## BT_4229 Putative transcriptional regulator, Bacteroides thetaiotaomicron

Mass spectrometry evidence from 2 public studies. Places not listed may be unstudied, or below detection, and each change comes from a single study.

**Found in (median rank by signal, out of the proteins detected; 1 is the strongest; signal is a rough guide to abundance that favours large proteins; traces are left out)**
  cultured cells (Bacteroides thetaiotaomicron with Agathobacter rectalis) — #620 of 2000 (1 study)

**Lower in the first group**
  whole cells of Bacteroides thetaiotaomicron VPI-5482 | BT1221 (G6PDH) deletion vs wild type | 1.6× (n=6)
  whole cells of Bacteroides thetaiotaomicron VPI-5482 | rokA (glucokinase) deletion vs wild type | 1.7× (n=5)
  whole cells of Bacteroides thetaiotaomicron VPI-5482 | rokA deletion in ppGpp0 background vs ppGpp0 alone | 1.5× (n=6)